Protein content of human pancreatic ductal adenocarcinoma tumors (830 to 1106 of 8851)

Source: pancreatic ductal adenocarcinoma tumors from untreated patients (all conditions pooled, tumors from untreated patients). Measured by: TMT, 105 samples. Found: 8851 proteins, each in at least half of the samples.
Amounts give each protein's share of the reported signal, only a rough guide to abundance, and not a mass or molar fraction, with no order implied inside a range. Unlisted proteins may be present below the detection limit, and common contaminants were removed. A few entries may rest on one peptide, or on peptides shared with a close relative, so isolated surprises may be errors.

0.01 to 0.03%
• ABAT – 4-aminobutyrate aminotransferase, mitochondrial
• ACTBL2 – Beta-actin-like protein 2
• ACTR1A – Alpha-centractin
• ADAMTSL2 – ADAMTS-like protein 2
• ADD1 – Alpha-adducin
• ADD3 – Gamma-adducin
• AHNAK2 – Protein AHNAK2
• AIMP1 – Aminoacyl tRNA synthase complex-interacting multifunctional protein 1
• AIMP2 – Aminoacyl tRNA synthase complex-interacting multifunctional protein 2
• AK3 – GTP:AMP phosphotransferase AK3, mitochondrial
• AKR7A2 – Aflatoxin B1 aldehyde reductase member 2
• ALDH1B1 – Aldehyde dehydrogenase X, mitochondrial
• ALDH7A1 – Alpha-aminoadipic semialdehyde dehydrogenase
• ANG – Angiogenin
• AOC3 – Amine oxidase [copper-containing] 3
• AP1B1 – AP-1 complex subunit beta-1
• AP3B1 – AP-3 complex subunit beta-1
• APEH – Acylamino-acid-releasing enzyme
• ARF4 – ADP-ribosylation factor 4
• ARFIP1 – Arfaptin-1
• ARGLU1 – Arginine and glutamate-rich protein 1
• ARL6IP5 – PRA1 family protein 3
• ARPC5L – Actin-related protein 2/3 complex subunit 5-like protein
• ATL3 – Atlastin-3
• ATP1B1 – Sodium/potassium-transporting ATPase subunit beta-1
• ATP5PB – ATP synthase peripheral stalk subunit b, mitochondrial
• ATP5PO – ATP synthase peripheral stalk subunit OSCP, mitochondrial
• ATP6V1G1 – V-type proton ATPase subunit G 1
• BPNT1 – 3'(2'),5'-bisphosphate nucleotidase 1
• BUB3 – Mitotic checkpoint protein BUB3
• C1QC – Complement C1q subcomponent subunit C
• C8A – Complement component C8 alpha chain
• C8B – Complement component C8 beta chain
• CAPZA2 – F-actin-capping protein subunit alpha-2
• CARHSP1 – Calcium-regulated heat-stable protein 1
• CBX3 – Chromobox protein homolog 3
• CCS – Copper chaperone for superoxide dismutase
• CD14 – Monocyte differentiation antigen CD14
• CD151 – CD151 antigen
• CD44 – CD44 antigen
• CD99 – CD99 antigen
• CDK5RAP3 – CDK5 regulatory subunit-associated protein 3
• CDV3 – Protein CDV3 homolog
• CENPF – Centromere protein F
• CFD – Complement factor D
• CHCHD3 – MICOS complex subunit MIC19
• CHMP1B – Charged multivesicular body protein 1b
• CLEC3B – Tetranectin
• CMBL – Carboxymethylenebutenolidase homolog
• COBLL1 – Cordon-bleu protein-like 1
• COL15A1 – Collagen alpha-1(XV) chain
• COL5A1 – Collagen alpha-1(V) chain
• COL5A2 – Collagen alpha-2(V) chain
• CPA2 – Carboxypeptidase A2
• CPNE1 – Copine-1
• CPNE3 – Copine-3
• CPSF6 – Cleavage and polyadenylation specificity factor subunit 6
• CSE1L – Exportin-2
• CTHRC1 – Collagen triple helix repeat-containing protein 1
• CTNNB1 – Catenin beta-1
• CTRC – Chymotrypsin-C
• CTSA – Lysosomal protective protein
• CUL4A – Cullin-4A
• CZIB – CXXC motif containing zinc binding protein
• DDAH1 – N(G),N(G)-dimethylarginine dimethylaminohydrolase 1
• DDOST – Dolichyl-diphosphooligosaccharide--protein glycosyltransferase 48 kDa subunit
• DDX24 – ATP-dependent RNA helicase DDX24
• DDX3X – ATP-dependent RNA helicase DDX3X
• DDX5 – Probable ATP-dependent RNA helicase DDX5
• DHRS7 – Dehydrogenase/reductase SDR family member 7
• DIAPH1 – Protein diaphanous homolog 1
• DNAJA1 – DnaJ homolog subfamily A member 1
• DNAJC8 – DnaJ homolog subfamily C member 8
• DNM2 – Dynamin-2
• DNPEP – Aspartyl aminopeptidase
• DYNC1I2 – Cytoplasmic dynein 1 intermediate chain 2
• DYNC1LI2 – Cytoplasmic dynein 1 light intermediate chain 2
• DYNLL1 – Dynein light chain 1, cytoplasmic
• DYNLL2 – Dynein light chain 2, cytoplasmic
• EFEMP2 – EGF-containing fibulin-like extracellular matrix protein 2
• EIF2S1 – Eukaryotic translation initiation factor 2 subunit 1
• EIF2S2 – Eukaryotic translation initiation factor 2 subunit 2
• EIF3B – Eukaryotic translation initiation factor 3 subunit B
• EIF3G – Eukaryotic translation initiation factor 3 subunit G
• EIF3H – Eukaryotic translation initiation factor 3 subunit H
• EIF3I – Eukaryotic translation initiation factor 3 subunit I
• EIF3L – Eukaryotic translation initiation factor 3 subunit L
• EIF4A2 – Eukaryotic initiation factor 4A-II
• EIF4G2 – Eukaryotic translation initiation factor 4 gamma 2
• EIF5 – Eukaryotic translation initiation factor 5
• EIF5B – Eukaryotic translation initiation factor 5B
• EML2 – Echinoderm microtubule-associated protein-like 2
• ENSG00000120802
• ENSG00000183684
• EPHX1 – Epoxide hydrolase 1
• ERAP1 – Endoplasmic reticulum aminopeptidase 1
• FAM120A – Constitutive coactivator of PPAR-gamma-like protein 1
• FARSB – Phenylalanine--tRNA ligase beta subunit
• FDPS – Farnesyl pyrophosphate synthase
• FHL3 – Four and a half LIM domains protein 3
• FKBP10 – Peptidyl-prolyl cis-trans isomerase FKBP10
• FKBP9 – Peptidyl-prolyl cis-trans isomerase FKBP9
• FTL – Ferritin light chain
• FUS – RNA-binding protein FUS
• GALE – UDP-glucose 4-epimerase
• GART – Trifunctional purine biosynthetic protein adenosine-3
• GCN1 – Stalled ribosome sensor GCN1
• GLG1 – Golgi apparatus protein 1
• GMDS – GDP-mannose 4,6 dehydratase
• GNB1 – Guanine nucleotide-binding protein G(I)/G(S)/G(T) subunit beta-1
• GNB2 – Guanine nucleotide-binding protein G(I)/G(S)/G(T) subunit beta-2
• GOLM1 – Golgi membrane protein 1
• GPX1 – Glutathione peroxidase 1
• GRB2 – Growth factor receptor-bound protein 2
• GSPT1 – Eukaryotic peptide chain release factor GTP-binding subunit ERF3A
• GSS – Glutathione synthetase
• HDGFL3 – Hepatoma-derived growth factor-related protein 3
• HEBP2 – Heme-binding protein 2
• HIBCH – 3-hydroxyisobutyryl-CoA hydrolase, mitochondrial
• HLA-A – HLA class I histocompatibility antigen, A alpha chain
• HNRNPH2 – Heterogeneous nuclear ribonucleoprotein H2
• HNRNPH3 – Heterogeneous nuclear ribonucleoprotein H3
• HSD17B10 – 3-hydroxyacyl-CoA dehydrogenase type-2
• HSPH1 – Heat shock protein 105 kDa
• IGFBP7 – Insulin-like growth factor-binding protein 7
• IGHA2 – Immunoglobulin heavy constant alpha 2
• IGHG2 – Immunoglobulin heavy constant gamma 2
• IMPDH2 – Inosine-5'-monophosphate dehydrogenase 2
• IQGAP2 – Ras GTPase-activating-like protein IQGAP2
• ISG15 – Ubiquitin-like protein ISG15
• IST1 – IST1 homolog
• IVD – Isovaleryl-CoA dehydrogenase, mitochondrial
• KARS1 – Lysine--tRNA ligase
• KIAA1217 – Sickle tail protein homolog
• LAMA2 – Laminin subunit alpha-2
• LAMB2 – Laminin subunit beta-2
• LAMC2 – Laminin subunit gamma-2
• LCN2 – Neutrophil gelatinase-associated lipocalin
• LMAN2 – Vesicular integral-membrane protein VIP36
• LMO7 – LIM domain only protein 7
• LRG1 – Leucine-rich alpha-2-glycoprotein
• LRPAP1 – Alpha-2-macroglobulin receptor-associated protein
• LRRFIP1 – Leucine-rich repeat flightless-interacting protein 1
• LYPLA2 – Acyl-protein thioesterase 2
• MAP1B – Microtubule-associated protein 1B
• MAPK1 – Mitogen-activated protein kinase 1
• MAT2A – S-adenosylmethionine synthase isoform type-2
• MNDA – Myeloid cell nuclear differentiation antigen
• MUC5B – Mucin-5B
• MYO1D – Unconventional myosin-Id
• MZB1 – Marginal zone B- and B1-cell-specific protein
• NAGK – N-acetyl-D-glucosamine kinase
• NAP1L1 – Nucleosome assembly protein 1-like 1
• NAP1L4 – Nucleosome assembly protein 1-like 4
• NAPRT – Nicotinate phosphoribosyltransferase
• NARS1 – Asparagine--tRNA ligase, cytoplasmic
• NAXE – NAD(P)H-hydrate epimerase
• NDUFA8 – NADH dehydrogenase [ubiquinone] 1 alpha subcomplex subunit 8
• NES – Nestin
• NHERF1 – Na(+)/H(+) exchange regulatory cofactor NHE-RF1
• NIBAN1 – Protein Niban 1
• NME1 – Nucleoside diphosphate kinase A
• NOP56 – Nucleolar protein 56
• NSF – Vesicle-fusing ATPase
• NUCB1 – Nucleobindin-1
• NUCB2 – Nucleobindin-2
• NUDC – Nuclear migration protein nudC
• NUDT21 – Cleavage and polyadenylation specificity factor subunit 5
• OCIAD2 – OCIA domain-containing protein 2
• OGDH – 2-oxoglutarate dehydrogenase complex component E1
• OLFML3 – Olfactomedin-like protein 3
• P4HA1 – Prolyl 4-hydroxylase subunit alpha-1
• PACSIN2 – Protein kinase C and casein kinase substrate in neurons protein 2
• PAICS – Bifunctional phosphoribosylaminoimidazole carboxylase/phosphoribosylaminoimidazole succinocarboxamide synthetase
• PCNA – Proliferating cell nuclear antigen
• PCYOX1 – Prenylcysteine oxidase 1
• PDCD4 – Programmed cell death protein 4
• PDXK – Pyridoxal kinase
• PEA15 – Astrocytic phosphoprotein PEA-15
• PICALM – Phosphatidylinositol-binding clathrin assembly protein
• PKP2 – Plakophilin-2
• PKP3 – Plakophilin-3
• PLPBP – Pyridoxal phosphate homeostasis protein
• PLRG1 – Pleiotropic regulator 1
• PLS1 – Plastin-1
• POLDIP3 – Polymerase delta-interacting protein 3
• PPP1R12A – Protein phosphatase 1 regulatory subunit 12A
• PREP – Prolyl endopeptidase
• PRKAR1A – cAMP-dependent protein kinase type I-alpha regulatory subunit
• PROS1 – Vitamin K-dependent protein S
• PSMB10 – Proteasome subunit beta type-10
• PSMB2 – Proteasome subunit beta type-2
• PSMB6 – Proteasome subunit beta type-6
• PSMB9 – Proteasome subunit beta type-9
• PSMC1 – 26S proteasome regulatory subunit 4
• PSMC2 – 26S proteasome regulatory subunit 7
• PSMC3 – 26S proteasome regulatory subunit 6A
• PSMC5 – 26S proteasome regulatory subunit 8
• PSMC6 – 26S proteasome regulatory subunit 10B
• PSMD1 – 26S proteasome non-ATPase regulatory subunit 1
• PSMD13 – 26S proteasome non-ATPase regulatory subunit 13
• PSMD14 – 26S proteasome non-ATPase regulatory subunit 14
• PSMD2 – 26S proteasome non-ATPase regulatory subunit 2
• PSMD3 – 26S proteasome non-ATPase regulatory subunit 3
• PTGR1 – Prostaglandin reductase 1
• PTPN6 – Tyrosine-protein phosphatase non-receptor type 6
• PYGL – Glycogen phosphorylase, liver form
• QSOX1 – Sulfhydryl oxidase 1
• RANBP1 – Ran-specific GTPase-activating protein
• RARS1 – Arginine--tRNA ligase, cytoplasmic
• RBM14 – RNA-binding protein 14
• RBM8A – RNA-binding protein 8A
• RBP1 – Retinol-binding protein 1
• RDX – Radixin
• REG3A – Regenerating islet-derived protein 3-alpha
• RMND5A – E3 ubiquitin-protein transferase RMND5A
• RO60 – RNA-binding protein RO60
• RPL19 – Large ribosomal subunit protein eL19
• RPL37 – Large ribosomal subunit protein eL37
• RUVBL2 – RuvB-like 2
• SAE1 – SUMO-activating enzyme subunit 1
• SBDS – Ribosome maturation protein SBDS
• SCPEP1 – Retinoid-inducible serine carboxypeptidase
• SCRN1 – Secernin-1
• SDHB – Succinate dehydrogenase [ubiquinone] iron-sulfur subunit, mitochondrial
• SEC11A – Signal peptidase complex catalytic subunit SEC11A
• SEC23A – Protein transport protein Sec23A
• SEC24D – Protein transport protein Sec24D
• SELENBP1 – Methanethiol oxidase
• SERPINB9 – Serpin B9
• SF1 – Splicing factor 1
• SF3A3 – Splicing factor 3A subunit 3
• SF3B1 – Splicing factor 3B subunit 1
• SF3B3 – Splicing factor 3B subunit 3
• SFRP2 – Secreted frizzled-related protein 2
• SH3GL1 – Endophilin-A2
• SMAP – Small acidic protein
• SMS – Spermine synthase
• SNRNP70 – U1 small nuclear ribonucleoprotein 70 kDa
• SNRPC – U1 small nuclear ribonucleoprotein C
• SNRPG – Small nuclear ribonucleoprotein G
• SNU13 – NHP2-like protein 1
• SNX2 – Sorting nexin-2
• SOD3 – Extracellular superoxide dismutase [Cu-Zn]
• SORBS1 – Sorbin and SH3 domain-containing protein 1
• SORD – Sorbitol dehydrogenase
• SRP68 – Signal recognition particle subunit SRP68
• SRP72 – Signal recognition particle subunit SRP72
• SRSF4 – Serine/arginine-rich splicing factor 4
• SSBP1 – Single-stranded DNA-binding protein, mitochondrial
• STAU1 – Double-stranded RNA-binding protein Staufen homolog 1
• STMN1 – Stathmin
• STRAP – Serine-threonine kinase receptor-associated protein
• SYNPO – Synaptopodin
• TCOF1 – Treacle protein
• TJP1 – Tight junction protein 1
• TRIM25 – E3 ubiquitin/ISG15 ligase TRIM25
• TSN – Translin
• TUBA4A – Tubulin alpha-4A chain
• TUBB4B – Tubulin beta-4B chain
• TXNDC12 – Thioredoxin domain-containing protein 12
• TXNDC17 – Thioredoxin domain-containing protein 17
• TXNRD1 – Thioredoxin reductase 1, cytoplasmic
• U2AF2 – Splicing factor U2AF 65 kDa subunit
• UBTF – Nucleolar transcription factor 1
• UFM1 – Ubiquitin-fold modifier 1
• UGGT1 – UDP-glucose:glycoprotein glucosyltransferase 1
• UQCRB – Cytochrome b-c1 complex subunit 7
• USP10 – Ubiquitin carboxyl-terminal hydrolase 10
• VARS1 – Valine--tRNA ligase
• VWA1 – von Willebrand factor A domain-containing protein 1
• VWA5A – von Willebrand factor A domain-containing protein 5A
• VWF – von Willebrand factor
• WASF2 – Actin-binding protein WASF2
• WDFY1 – WD repeat and FYVE domain-containing protein 1
• XPO1 – Exportin-1
• YARS1 – Tyrosine--tRNA ligase, cytoplasmic